MYT1L immunoprecipitation from brains of newborn Myt1l heterozygous mutant mice

MYT1L is a neuronal transcription factor, and losing one copy of the gene in humans causes a syndrome that includes autism and developmental delay. Here the brain hemispheres of newborn mice carrying one mutant Myt1l allele were lysed and subjected to pull-down with an anti-MYT1L antibody, with a non-specific IgG as control. Proteins enriched over the IgG control are candidate MYT1L binding partners in the haploinsufficient brain.

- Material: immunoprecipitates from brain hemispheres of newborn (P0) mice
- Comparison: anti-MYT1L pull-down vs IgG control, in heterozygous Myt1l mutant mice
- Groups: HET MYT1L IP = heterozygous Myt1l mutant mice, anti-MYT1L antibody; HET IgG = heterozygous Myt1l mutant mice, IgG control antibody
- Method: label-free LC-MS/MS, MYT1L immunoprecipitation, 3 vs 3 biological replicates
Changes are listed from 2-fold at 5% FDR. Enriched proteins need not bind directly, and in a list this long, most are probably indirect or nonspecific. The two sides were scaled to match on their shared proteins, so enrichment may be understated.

Of 492 proteins compared, 139 were enriched.

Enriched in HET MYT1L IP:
- Myt1l, Myelin transcription factor 1-like protein [16000x, 3/3 agree]
- Septin9, Septin-9 [9400x, 3/3 agree]
- Apc, Adenomatous polyposis coli protein [3800x, 2/2 agree]
- Septin2, Septin-2 [2300x, 3/3 agree]
- Pex14, Peroxisomal membrane protein PEX14 [1900x, 2/2 agree]
- Ank2, Ankyrin-2 [1400x, 3/3 agree]
- Septin11, Septin-11 [1300x, 3/3 agree]
- Rcor3, REST corepressor 3 [940x, 3/3 agree]
- Evl, Ena/VASP-like protein [900x, 3/3 agree]
- Eif3h, Eukaryotic translation initiation factor 3 subunit H [750x, 2/2 agree]
- Fasn, Fatty acid synthase [530x, 3/3 agree]
- Znf580, Zinc finger protein 580 [430x, 3/3 agree]
- Tjp1, Tight junction protein 1 [340x, 3/3 agree]
- Atrx, Transcriptional regulator ATRX [310x, 3/3 agree]
- Uaca, Uveal autoantigen with coiled-coil domains and ankyrin repeats [290x, 3/3 agree]
- Phf21a, PHD finger protein 21A [240x, 2/2 agree]
- Septin5, Septin-5 [220x, 3/3 agree]
- Calu, Calumenin [210x, 3/3 agree]
- Rasip1, Ras-interacting protein 1 [200x, 3/3 agree]
- Afdn, Afadin [180x, 3/3 agree]
- Triobp, TRIO and F-actin-binding protein [160x, 3/3 agree]
- Sptbn1, Spectrin beta chain, non-erythrocytic 1 [140x, 3/3 agree]
- Septin7, Septin-7 [130x, 3/3 agree]
- Cpsf7, Cleavage and polyadenylation specificity factor subunit 7 [130x, 3/3 agree]
- Camk2g, Calcium/calmodulin-dependent protein kinase type II subunit gamma [100x, 3/3 agree]
- Mff, Mitochondrial fission factor [89x, 2/2 agree]
- Septin6, Septin-6 [84x, 3/3 agree]
- Gatad2b, Transcriptional repressor p66-beta [78x, 3/3 agree]
- Ppp1r12a, Protein phosphatase 1 regulatory subunit 12A [73x, 3/3 agree]
- Maz, Myc-associated zinc finger protein [70x, 3/3 agree]
- Hdac2, Histone deacetylase 2 [58x, 3/3 agree]
- Sptan1, Spectrin alpha chain, non-erythrocytic 1 [51x, 3/3 agree]
- Chd8, Chromodomain-helicase-DNA-binding protein 8 [50x, 3/3 agree]
- Eif4a1, Eukaryotic initiation factor 4A-I [45x, 3/3 agree]
- Tcof1, Treacle protein [42x, 3/3 agree]
- Eif3i, Eukaryotic translation initiation factor 3 subunit I [32x, 3/3 agree]
- Mta2, Metastasis-associated protein MTA2 [31x, 3/3 agree]
- Kazn, Kazrin [30x, 3/3 agree]
- Ogt, UDP-N-acetylglucosamine--peptide N-acetylglucosaminyltransferase 110 kDa subunit [29x, 2/2 agree]
- Hspd1, 60 kDa heat shock protein, mitochondrial [28x, 3/3 agree]
- Nudt21, Cleavage and polyadenylation specificity factor subunit 5 [21x, 3/3 agree]
- Mta1, Metastasis-associated protein MTA1 [19x, 3/3 agree]
- Septin3, Neuronal-specific septin-3 [18x, 3/3 agree]
- Hspa9, Stress-70 protein, mitochondrial [16x, 3/3 agree]
- Chd5, Chromodomain-helicase-DNA-binding protein 5 [15x, 3/3 agree]
- Adnp, Activity-dependent neuroprotector homeobox protein [14x, 3/3 agree]
- Srcin1, SRC kinase signaling inhibitor 1 [14x, 2/2 agree]
- Git1, ARF GTPase-activating protein GIT1 [12x, 3/3 agree]
- Sephs1, Selenide, water dikinase 1 [11x, 3/3 agree]
- Map1a, Microtubule-associated protein 1A [9.5x, 3/3 agree]
- Satb2, DNA-binding protein SATB2 [7.7x, 3/3 agree]
- Zc3h4, Zinc finger CCCH domain-containing protein 4 [7.7x, 2/2 agree]
- Arhgef7, Rho guanine nucleotide exchange factor 7 [7.2x, 3/3 agree]
- Csnk2a1, Casein kinase II subunit alpha [7.1x, 3/3 agree]
- Vapb, Vesicle-associated membrane protein-associated protein B [6.4x, 2/2 agree]
- Cpsf6, Cleavage and polyadenylation specificity factor subunit 6 [6.2x, 3/3 agree]
- Plrg1, Pleiotropic regulator 1 [5.9x, 2/2 agree]
- Camk2a, Calcium/calmodulin-dependent protein kinase type II subunit alpha [5.9x, 3/3 agree]
- Camk2b, Calcium/calmodulin-dependent protein kinase type II subunit beta [5.7x, 3/3 agree]
- Zmym4, Zinc finger MYM-type protein 4 [5.6x, 2/2 agree]
- Ctnnb1, Catenin beta-1 [5.4x, 3/3 agree]
- Znf638, Zinc finger protein 638 [5.1x, 2/2 agree]
- Lman1, Protein ERGIC-53 [5x, 2/2 agree]
- Rpl7, Large ribosomal subunit protein uL30 [4.9x, 3/3 agree]
- Camk2d, Calcium/calmodulin-dependent protein kinase type II subunit delta [4.9x, 3/3 agree]
- Rpl31, Large ribosomal subunit protein eL31 [4.8x, 3/3 agree]
- Kpnb1, Importin subunit beta-1 [4.7x, 2/2 agree]
- Smarcd1, SWI/SNF-related matrix-associated actin-dependent regulator of chromatin subfamily D member 1 [4.6x, 3/3 agree]
- Bcas2, Pre-mRNA-splicing factor SPF27 [4.5x, 2/2 agree]
- Zbtb18, Zinc finger and BTB domain-containing protein 18 [4.4x, 3/3 agree]
- Smarce1, SWI/SNF-related matrix-associated actin-dependent regulator of chromatin subfamily E member 1 [4.1x, 3/3 agree]
- Dock7, Dedicator of cytokinesis protein 7 [4.1x, 2/2 agree]
- Rbbp7, Histone-binding protein RBBP7 [3.9x, 3/3 agree]
- Zkscan3, Zinc finger protein with KRAB and SCAN domains 3 [3.8x, 2/2 agree]
- Prpf19, Pre-mRNA-processing factor 19 [3.8x, 3/3 agree]
- Rbbp4, Histone-binding protein RBBP4 [3.6x, 3/3 agree]
- Ppp1cb, Serine/threonine-protein phosphatase PP1-beta catalytic subunit [3.6x, 2/2 agree]
- Srsf4, Serine/arginine-rich splicing factor 4 [3.3x, 2/2 agree]
- Smarcc2, SWI/SNF complex subunit SMARCC2 [3x, 3/3 agree]
- Rpl18a, Large ribosomal subunit protein eL20 [2.9x, 2/2 agree]
- Ank3, Ankyrin-3 [2.8x, 2/2 agree]
- Rpl14, Large ribosomal subunit protein eL14 [2.7x, 3/3 agree]
- Rps26, Small ribosomal subunit protein eS26 [2.6x, 2/2 agree]
- Top2b, DNA topoisomerase 2-beta [2.6x, 3/3 agree]
- Rpl8, Large ribosomal subunit protein uL2 [2.6x, 3/3 agree]
- Stau2, Double-stranded RNA-binding protein Staufen homolog 2 [2.5x, 2/2 agree]
- Cdc5l, Cell division cycle 5-like protein [2.5x, 3/3 agree]
- Tpr, Nucleoprotein TPR [2.4x, 2/2 agree]
- Prkra, Interferon-inducible double-stranded RNA-dependent protein kinase activator A [2.3x, 3/3 agree]
- Kif2a, Kinesin-like protein KIF2A [2.2x, 3/3 agree]
- Rpl10a, Large ribosomal subunit protein uL1 [2.2x, 3/3 agree]
- Stoml2, Stomatin-like protein 2, mitochondrial [2.2x, 3/3 agree]
- Kif5b, Kinesin-1 heavy chain [2.2x, 3/3 agree]
- Akt1s1, Proline-rich AKT1 substrate 1 [2.2x, 3/3 agree]
- Rpl3, Large ribosomal subunit protein uL3 [2.2x, 3/3 agree]
- Rps8, Small ribosomal subunit protein eS8 [2.1x, 3/3 agree]
- Rpl15, Large ribosomal subunit protein eL15 [2.1x, 3/3 agree]
- Ktn1, Kinectin [2x, 3/3 agree]
- Myef2, Myelin expression factor 2 [2x, 3/3 agree]

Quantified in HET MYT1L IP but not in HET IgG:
- Kdm1a, Lysine-specific histone demethylase 1A [3/3 replicates]
- Rcor1, REST corepressor 1 [3/3 replicates]
- Septin8, Septin-8 [3/3 replicates]
- Rmdn3, Regulator of microtubule dynamics protein 3 [3/3 replicates]
- Pdxdc1, Pyridoxal-dependent decarboxylase domain-containing protein 1 [3/3 replicates]
- Eif3e, Eukaryotic translation initiation factor 3 subunit E [3/3 replicates]
- Eloa, Elongin-A [3/3 replicates]
- Clpb, Mitochondrial disaggregase [3/3 replicates]
- Tsg101, Tumor susceptibility gene 101 protein [3/3 replicates]
- Lzts3, Leucine zipper putative tumor suppressor 3 [3/3 replicates]
- Ttc9b, Tetratricopeptide repeat protein 9B [3/3 replicates]
- Gulp1, PTB domain-containing engulfment adapter protein 1 [3/3 replicates]
- Eif3g, Eukaryotic translation initiation factor 3 subunit G [3/3 replicates]
- Mrtfb, Myocardin-related transcription factor B [3/3 replicates]
- Eif3d, Eukaryotic translation initiation factor 3 subunit D [3/3 replicates]
- Pex5, Peroxisomal targeting signal 1 receptor [3/3 replicates]
- Slx4, Structure-specific endonuclease subunit SLX4 [3/3 replicates]
- Eif3k, Eukaryotic translation initiation factor 3 subunit K [3/3 replicates]
- Septin10, Septin-10 [3/3 replicates]
- Yap1, Transcriptional coactivator YAP1 [3/3 replicates]
- Cav1, Caveolin-1 [3/3 replicates]
- Clip1, CAP-Gly domain-containing linker protein 1 [3/3 replicates]
- Uprt, Uracil phosphoribosyltransferase homolog [3/3 replicates]
- Phf21b, PHD finger protein 21B [3/3 replicates]
- Mrtfa, Myocardin-related transcription factor A [3/3 replicates]
- Ylpm1, YLP motif-containing protein 1 [3/3 replicates]
- Zc3h11a, Zinc finger CCCH domain-containing protein 11A [3/3 replicates]
- Rab11fip2, Rab11 family-interacting protein 2 [3/3 replicates]
- Cdc123, Translation initiation factor eIF2 assembly protein [3/3 replicates]
- C4b, Complement C4-B [3/3 replicates]
- Slx4ip, Protein SLX4IP [3/3 replicates]
- Pawr, PRKC apoptosis WT1 regulator protein [3/3 replicates]
- Scoc, Short coiled-coil protein [3/3 replicates]
- Ercc1, DNA excision repair protein ERCC-1 [3/3 replicates]
- Vps28, Vacuolar protein sorting-associated protein 28 homolog [3/3 replicates]
- Tasp1, Threonine aspartase 1 [3/3 replicates]
- Sepsecs, O-phosphoseryl-tRNA(Sec) selenium transferase [3/3 replicates]
- Eif3l, Eukaryotic translation initiation factor 3 subunit L [3/3 replicates]
- Srgap1, SLIT-ROBO Rho GTPase-activating protein 1 [3/3 replicates]
- Mprip, Myosin phosphatase Rho-interacting protein [3/3 replicates]

Chromatin corepressor components stand out: LSD1 (Kdm1a), REST corepressors 1 and 3, PHF21A and PHF21B, plus the NuRD-associated proteins GATAD2B and RBBP7, point to MYT1L working alongside histone-modifying repressor complexes. Septins, afadin, tight-junction protein ZO-1 and eIF3 subunits are also enriched and may include non-specific or indirect binders. The cortical neuron transcription factor SATB2 is enriched at a lower level.